Mus musculus Methylmalonyl-CoA epimerase, mitochondrial (Mcee)

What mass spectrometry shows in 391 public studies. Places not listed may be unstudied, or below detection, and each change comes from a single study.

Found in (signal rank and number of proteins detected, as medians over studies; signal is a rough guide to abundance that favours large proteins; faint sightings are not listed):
* right ventricle — no. 640 of 4800 (4 studies, 480 to 910)
* muscle-tendon junction — no. 550 of 3400 (1 study)
* left ventricle — no. 640 of 4700 (6 studies, 530 to 790)
* astrocytes — no. 860 of 6200 (1 study)
* heart infarct border zone — no. 590 of 2900 (1 study)
* cardiomyocytes — no. 500 of 1600 (4 studies, 150 to 870)
* adipose tissue — no. 1000 of 6500 (1 study)
* soleus muscle — no. 890 of 4500 (6 studies, 670 to 3000)
* brain endothelial cells — no. 940 of 4900 (4 studies, 780 to 2400)
* heart — no. 810 of 3400 (32 studies, middle half 610 to 1100)
* brown adipose tissue — no. 950 of 4300 (11 studies, middle half 680 to 1200)
* intestinal crypts — no. 970 of 4100 (1 study)
* skeletal muscle fibers — no. 690 of 1800 (1 study)
* hepatoma cells — no. 1600 of 8600 (1 study)
* Hoxb8-derived macrophages — no. 1300 of 5100 (2 studies, 1100 to 1500)
* kidney cortex — no. 830 of 1700 (1 study)
* pancreas — no. 1700 of 7000 (3 studies, 1600 to 2400)
* kidney — no. 1500 of 5100 (22 studies, middle half 1200 to 2000)
* hepatocytes — no. 1300 of 3900 (5 studies, 560 to 2400)
* liver — no. 1500 of 4900 (80 studies, middle half 1200 to 2100)
* kidney tubules — no. 1700 of 6100 (2 studies, 1500 to 1900)
* heart left ventricle — no. 1100 of 2500 (6 studies, 680 to 2200)
* tendon — no. 1300 of 3600 (1 study)
* right atrium — no. 1700 of 5500 (2 studies, 1200 to 2100)
* left atrium — no. 1600 of 5300 (2 studies, 1200 to 2000)
* primary hepatocytes — no. 1700 of 4900 (2 studies, 1200 to 2100)
* gonadal adipose tissue — no. 1900 of 6400 (1 study)
* gastrocnemius muscle — no. 1500 of 3800 (4 studies, 1200 to 1900)
* colon epithelium (Mus musculus with Citrobacter rodentium) — no. 1900 of 6300 (1 study)
* quadriceps muscle — no. 1600 of 4200 (2 studies)
* dentate gyrus — no. 1800 of 4700 (1 study)
* cortex — no. 1700 of 4200 (3 studies, 1600 to 2300)
* large intestine — no. 2200 of 7300 (1 study)
* tibialis anterior muscle — no. 1200 of 2000 (1 study)
* Hoxb8-derived neutrophils — no. 1600 of 3900 (1 study)
* stomach — no. 2300 of 7700 (3 studies, 2100 to 4800)
* immortalized bone marrow-derived macrophages — no. 1600 of 3500 (3 studies, 1500 to 3000)
* glomerulus — no. 2100 of 6100 (3 studies, 1200 to 4300)
* skeletal muscle — no. 1600 of 3700 (10 studies, middle half 1500 to 1900)
* renal proximal tubule cells — no. 1200 of 2000 (1 study)
* hypothalamus — no. 2100 of 6200 (6 studies, 1500 to 2500)
* colon epithelial cells — no. 2200 of 5800 (4 studies, 1100 to 3800)
* epididymal white adipose tissue — no. 2200 of 6200 (3 studies, 1100 to 2800)
* macrophages — no. 2100 of 5500 (2 studies, 1500 to 2700)
* prostate — no. 1600 of 3100 (2 studies, 1600 to 1700)
* hippocampal neurons — no. 2500 of 7300 (2 studies, 2400 to 2700)
* cultured hippocampal neurons — no. 2000 of 4400 (1 study)
* intestinal epithelial cells — no. 2600 of 7300 (1 study)
* aorta — no. 2000 of 4400 (3 studies, 1800 to 2100)
* diaphragm — no. 2400 of 6100 (1 study)
* forebrain — no. 2700 of 7600 (1 study)
* cecum — no. 2000 of 4200 (1 study)
* gastric epithelial cells — no. 2100 of 4400 (1 study)
* full-grown oocytes — no. 1900 of 3800 (2 studies)
* peritoneal macrophages — no. 2600 of 6800 (1 study)
* 2-cell embryo — no. 1500 of 2200 (1 study)
* hippocampus — no. 2300 of 4900 (22 studies, middle half 1700 to 2900)
* kidney glomerulus — no. 3100 of 8800 (1 study)
* proximal colon — no. 2500 of 5900 (1 study)
* dentate gyrus granule cell layer — no. 2000 of 3700 (1 study)
* rectus femoris muscle — no. 1700 of 2700 (1 study)
* spinal cord stem cell cultures — no. 2900 of 7700 (1 study)
* brain — no. 2600 of 5800 (23 studies, middle half 1900 to 3400)
* 1-cell embryo — no. 1700 of 2500 (1 study)
* hematopoietic progenitor cells — no. 2800 of 6600 (1 study)
* intestine — no. 3100 of 7600 (3 studies, 2300 to 3700)
* MIN6 cells — no. 2600 of 5600 (2 studies, 2100 to 3200)
* cerebral cortex — no. 2900 of 6600 (9 studies, middle half 2800 to 3500)
* mini-oocytes — no. 2800 of 6000 (1 study)
* AML cells — no. 2700 of 5600 (1 study)
* MII oocytes — no. 2300 of 3800 (2 studies, 1400 to 3100)
* 8-cell embryo — no. 2300 of 3900 (2 studies, 1300 to 3200)
* cerebellum — no. 2800 of 6000 (7 studies, 1600 to 4000)
* distal colon — no. 2800 of 6000 (1 study)
* muscle — no. 2200 of 3500 (1 study)
* subcutaneous white adipose tissue — no. 2900 of 6100 (3 studies, 2000 to 3200)
* lung — no. 3000 of 6300 (11 studies, middle half 2900 to 3600)
* pancreatic islets — no. 2900 of 5900 (3 studies, 2900 to 3400)
* splenic red pulp macrophages — no. 3000 of 6400 (1 study)
* oocytes — no. 2600 of 4700 (2 studies, 2300 to 2900)
* hippocampal CA pyramidal cell layer — no. 2300 of 3800 (1 study)
* ventral tegmental area — no. 2200 of 3200 (1 study)
* prefrontal cortex — no. 2900 of 5600 (2 studies, 2300 to 3400)
* sciatic nerve — no. 3100 of 6700 (4 studies, 3000 to 4100)
* retina — no. 2700 of 4800 (5 studies, 1000 to 3100)
* bone marrow-derived macrophages — no. 3100 of 6300 (4 studies, 2400 to 3700)
* frontal cortex — no. 2900 of 5400 (2 studies, 2000 to 3700)
* pancreatic epithelial cells — no. 2900 of 5400 (1 study)
* Y1 cells — no. 2300 of 3400 (1 study)
* osteoclasts — no. 2300 of 3400 (1 study)
* visceral adipose tissue — no. 3700 of 8700 (1 study)
* Hepa 1-6 cells — no. 3500 of 7800 (1 study)
* circle of Willis — no. 2600 of 4000 (1 study)
* colon — no. 3700 of 8200 (4 studies, 1100 to 4300)
* lung adenocarcinoma cells — no. 3100 of 5500 (1 study)
* small intestine — no. 3500 of 6900 (1 study)
* dorsal root ganglion — no. 3700 of 7900 (3 studies, 2800 to 4400)
* cortical neurons — no. 3400 of 6500 (4 studies, 1700 to 3600)
* submandibular gland — no. 2600 of 3900 (1 study)
* microglia — no. 3200 of 5800 (5 studies, 1400 to 3800)
* ovary — no. 3600 of 6900 (2 studies, 3300 to 3800)
* liver-recruited macrophages — no. 2900 of 4600 (1 study)
* IMG microglial cells — no. 3800 of 7700 (2 studies, 3200 to 4400)
* subcutaneous adipose tissue — no. 4000 of 8700 (1 study)
* preosteoclasts — no. 3200 of 5600 (1 study)
* gonadal white adipocytes — no. 3800 of 7600 (1 study)
* BV-2 cells — no. 3600 of 6200 (3 studies, 2200 to 4000)
* primary myoblasts — no. 3600 of 6000 (1 study)
* pericytes — no. 3400 of 5000 (1 study)
* calvarial osteoblasts — no. 3300 of 4800 (1 study)
* thalamus — no. 4500 of 8800 (1 study)
* pelvis — no. 3700 of 6100 (1 study)
* forearm bone — no. 3800 of 6400 (1 study)
* striatum — no. 3900 of 6500 (5 studies, 1900 to 6000)
* embryonic stem cells — no. 4000 of 6800 (7 studies, 1700 to 4900)
* cultured microglia — no. 4000 of 7000 (1 study)
* femur — no. 3800 of 6200 (1 study)
* blood progenitor cells — no. 4400 of 8300 (1 study)
* CD4+ T cells — no. 3800 of 6100 (3 studies, 3400 to 4500)
* neural retina — no. 3900 of 6200 (2 studies, 3100 to 4700)
* liver sinusoidal endothelial cells — no. 4000 of 6500 (1 study)
* bone marrow — no. 3900 of 5800 (2 studies, 1800 to 5900)
* BMA3.1A7 cells — no. 3800 of 5500 (1 study)
* ileum — no. 4100 of 6100 (1 study)
* pancreatic cancer cells — no. 4400 of 7100 (1 study)
* bone marrow inflammatory monocytes — no. 4300 of 6700 (1 study)
* glomeruli — no. 5400 of 9700 (1 study)
* CD8 T cells — no. 4500 of 6800 (2 studies, 4500 to 4600)
* spleen — no. 5100 of 8600 (3 studies, 5100 to 5600)
* B cells — no. 4800 of 7500 (1 study)
* embryonic fibroblasts — no. 5200 of 8500 (2 studies, 4700 to 5700)
* testis — no. 5800 of 9500 (2 studies, 5500 to 6000)
* fibroblasts — no. 5400 of 7900 (1 study)
* thoracic aorta — no. 5500 of 7900 (1 study)
* primary neurons — no. 6400 of 9200 (1 study)

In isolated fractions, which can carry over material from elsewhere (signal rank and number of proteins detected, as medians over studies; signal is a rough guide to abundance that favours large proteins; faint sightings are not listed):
* heart, mitochondria — no. 240 of 1100 (5 studies, 99 to 270)
* brown adipose tissue, mitochondria — no. 270 of 1100 (4 studies, 220 to 300)
* kidney, mitochondria — no. 340 of 1600 (1 study)
* kidney, nuclear extract — no. 770 of 7200 (1 study)
* liver, mitochondria — no. 420 of 2000 (3 studies, 130 to 620)
* primary hepatocytes, insoluble fraction — no. 480 of 2200 (1 study)
* brain microvessels, microvascular fragments — no. 1300 of 9100 (1 study)
* heart, membranes — no. 1200 of 4900 (1 study)
* liver, nuclear extract — no. 1400 of 6500 (1 study)
* liver, cytoplasm — no. 1600 of 6600 (1 study)
* hippocampus, synaptosomes — no. 2400 of 8100 (1 study)

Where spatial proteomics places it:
* mitochondrion — liver

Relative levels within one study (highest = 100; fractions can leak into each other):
* right ventricle 100, left ventricle 87, right atrium 34, left atrium 32
* kidney 100, lung 38
* skeletal muscle 100, muscle-tendon junction 74, tendon 23
* BV-2 cells 100, cultured microglia 24, microglia 15
* kidney 100, liver 94, brain 38
* heart 100, liver 42, kidney 41, gonadal adipose tissue 19, down to bone marrow 3
* dorsal spinal cord 100, sciatic nerve 63, dorsal root ganglion 35
* fractions of 4T1 cells: motile vesicles 100, 2800 g pellet 52, blebbisomes 48, large extracellular vesicles 11

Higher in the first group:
* quizartinib (24 h) vs untreated — mouse Ba/F3 cells expressing FLT3-ITD with the insertion in the juxtamembrane domain — 2-fold (n=4)
* quizartinib (24 h) vs untreated — mouse Ba/F3 cells expressing FLT3-ITD with the insertion in the tyrosine kinase domain — 2.1-fold (n=4)
* voluntary wheel running vs sedentary, male mice at ZT4 — biceps femoris muscle of young mice — 1.7-fold (n=3)
* voluntary wheel running vs sedentary, male mice at ZT16 — biceps femoris muscle of young mice — 1.6-fold (n=3)
* voluntary wheel running vs sedentary, female mice at ZT4 — biceps femoris muscle of young mice — 2-fold (n=3)
* 4 weeks vs 1 week of age — brain of C57BL/6J mice — 2.5-fold (n=9)
* cold (6 °C) for 3 days vs thermoneutrality (30 °C) — crude mitochondrial fraction from brown adipose tissue of adult mice — 2.7-fold (n=3)
* cold (6 °C) for 7 days vs thermoneutrality (30 °C) — crude mitochondrial fraction from brown adipose tissue of adult mice — 5.5-fold (n=3)
* 12 weeks high-fat diet vs chow diet, in wild type — brown adipose tissue of mice — 1.9-fold (n=4)
* day 4 neutrophils vs day 0 progenitors, control cells — neutrophils differentiated from mouse Hoxb8 cells for 4 days vs mouse Hoxb8 cell-derived progenitors, before differentiation — 2.9-fold (n=3)
* high-fat diet-induced obesity vs chow-fed control — inguinal white adipose tissue of adult male C57BL/6J mice — 1.8-fold (n=5)
* 4 weeks vs 1 week of age — kidney of C57BL/6J mice — 3-fold (n=10)
* 4 weeks vs 1 week of age — liver of C57BL/6J mice — 1.6-fold (n=10)
* HCC recurrence vs no recurrence — distant normal liver tissue of mice with hepatocellular carcinoma — 1.6-fold (n=7)
* voluntary wheel running vs sedentary, female mice at ZT16 — quadriceps muscle of young mice — 1.5-fold (n=3)
* 8 weeks vs 4 weeks of age — spleen of C57BL/6J mice — 1.6-fold (n=10)
* cold (5 °C) vs thermoneutral (30 °C), 3 weeks — subcutaneous white adipose tissue of male C57BL/6J mice — 4.5-fold (n=5)
* smooth muscle-specific LRP1 knockout vs wild type — superior mesenteric artery of 14-week-old mice — quantified only in LRP1 knockout (n=4)
* 5% protein vs 20% protein diet, both high-carbohydrate, wild type — white adipose tissue of mice — 3.1-fold (n=4)

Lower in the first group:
* high-fat diet vs normal chow diet — aorta arch of adult male Ldlr-/- mice — 1.8-fold (n=5)
* LPS + IL-4 stimulation vs naive — primary B cells from mouse lymph nodes, activated in culture — 3.9-fold (n=3)
* activated vs naive — primary B cells from mouse lymph nodes — 1.6-fold (n=3)
* blastocyst vs full-grown oocyte — blastocysts from C57BL/6J female x PWK/PhJ male mice, cultured in vitro from 8-cell embryos vs full-grown oocytes of C57BL/6J female mice — quantified only in Full-grown oocyte (n=2)
* Compound 27 Elovl1 inhibitor (7 days) vs vehicle — membrane fraction of bone marrow cells from INR leukemic mice co-cultured with bone marrow endothelial cells — 2.7-fold (n=3)
* cold (6 °C) for 24 h vs thermoneutrality (30 °C) — crude mitochondrial fraction from brown adipose tissue of adult mice — 1.6-fold (n=3)
* Emc3 knockout vs floxed control — brown adipose tissue of mice — 1.6-fold (n=3)
* CD3/CD28 stimulation for 48 h vs not stimulated, Foxk1 knockout — CD8+ T cells from wild-type mice — 2.2-fold (n=4)
* wild-type C. rodentium-attached cells (6 dpi) vs uninfected — EpCAM+ colonic epithelial cells sorted from distal colon of C57BL/6 mice — 1.9-fold (n=3)
* CRM12 C. rodentium-attached cells (6 dpi) vs uninfected — EpCAM+ colonic epithelial cells sorted from distal colon of C57BL/6 mice — 1.6-fold (n=3)
* 24 h of epiblast-like cell induction vs untreated — mouse embryonic stem cells (E14TG2a) differentiated towards epiblast-like cells — 1.6-fold (n=4)
* 48 h of epiblast-like cell induction vs untreated — mouse embryonic stem cells (E14TG2a) differentiated towards epiblast-like cells — 2.1-fold (n=4)
* 72 h of epiblast-like cell induction vs untreated — mouse embryonic stem cells (E14TG2a) differentiated towards epiblast-like cells — 2.5-fold (n=4)
* epiblast-like cells (48 h differentiation) vs naive embryonic stem cells, both wild type — epiblast-like cells differentiated for 48 h from mouse J1 embryonic stem cells vs naive mouse J1 embryonic stem cells cultured in 2i/LIF — 2.6-fold (n=3)
* medium from Atg7 knockout adipocytes vs medium from wild type adipocytes, both on high-fat diet — medium conditioned for 24 h by gonadal white adipose tissue adipocytes from high-fat-diet-fed mice — 1.9-fold (n=4)
* Ssbp1 knockout vs control — ultrapure mitochondria isolated from hearts of 17-week-old mice — 1.8-fold (n=5)
* heterozygous Chchd10 mutant knock-in vs wild type — heart tissue of mice — 1.9-fold (n=4)
* cardiac-specific Cox10 knockout vs wild type — heart of young mice — 2.4-fold (n=5)
* Tfam knockout vs control — Percoll-purified mitochondria from hearts of mice — 2.2-fold (n=2)
* Mterf4 knockout vs control — Percoll-purified mitochondria from hearts of mice — 2.7-fold (n=4)
* Lrpprc knockout vs control — Percoll-purified mitochondria from hearts of mice — 2.9-fold (n=3)
* Lrpprc knockout vs control at 7 weeks of age — Percoll-purified mitochondria from hearts of mice — 1.8-fold (n=4)
* Barth syndrome model vs wild type, both given solvent — heart tissue of mice — 2.5-fold (n=3)
* Pam3CSK4 priming then transfected lipid IVa vs untreated — immortalized bone-marrow-derived macrophages from mice — quantified only in Untreated (n=3)
* unilateral ureteral obstruction vs sham operation — kidney of adult mice — 4.3-fold (n=5)
* DEN-induced tumor vs nontumor tissue of DEN-treated mice — mitochondria isolated from liver of adult C3H/HeJ mice — 1.5-fold (n=9)
* advanced NASH (fibrotic) vs normal — liver of mice — 1.6-fold (n=8)
* 32 °C vs 37 °C, both in 350 mOsm/l medium — quiescent primary lung fibroblasts from mice, grown to confluence in culture — 1.4-fold (n=2)
* 4F mini-oocytes (day 21) vs in vivo fully grown oocytes — oocyte-like cells (mini-oocytes) induced in culture from mouse embryonic stem cells vs fully grown oocytes collected from ovaries of mice — 1.6-fold (n=3)
* 24 h 2D culture of primary hepatocytes vs whole liver — primary hepatocytes isolated from liver of adult male C57BL/6NTac mice and 2D-cultured vs liver of adult male C57BL/6NTac mice — 3-fold (n=8)
* Pkp2 conditional knockout vs control — right ventricle of mice — 1.6-fold (n=5)
* high-fat diet, L-NAME and chronic hypoxia vs standard chow diet — right ventricle of adult mice — 1.5-fold (n=4)

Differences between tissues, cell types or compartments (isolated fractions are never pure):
* MoVes vs small EVs — extracellular vesicles from mouse 4T1 breast cancer cells — quantified only in MoVes (n=3)
* MoVes vs large EVs — extracellular vesicles from mouse 4T1 breast cancer cells — 7.6-fold higher (n=3)
* isolated brain endothelial cells vs full brain tissue — Mus musculus — 1.8-fold higher (n=4)
* dorsal spinal cord vs dorsal root ganglia — Mus musculus — 2.8-fold higher (n=6)
* heart vs skeletal muscle mitochondria, fed — Mus musculus mitochondria — 14-fold higher (n=5)
* kidney vs brain — Mus musculus — 2.6-fold higher (n=2)
* kidney vs liver, ZT4 — Mus musculus nuclear extract — 2.2-fold higher (n=3)
* kidney vs liver, ZT7 — Mus musculus nuclear extract — 4.1-fold higher (n=3)
* left atrium vs left ventricle — heart tissue of mice — 2.8-fold lower (n=3)
* liver vs brain — Mus musculus — 2.4-fold higher (n=2)
* lung vs kidney — Mus musculus — 2.8-fold lower (n=3)
* lung vs liver, ZT10 — Mus musculus nuclear extract — 5.2-fold lower (n=3)
* right atrium vs right ventricle — heart tissue of mice — 2.7-fold lower (n=3)
* tendon vs central muscle — soleus muscle of mice, dissected into parts — 4.5-fold lower (n=4)
* tendon vs muscle-tendon junction — soleus muscle of mice, dissected into parts — 3.6-fold lower (n=4)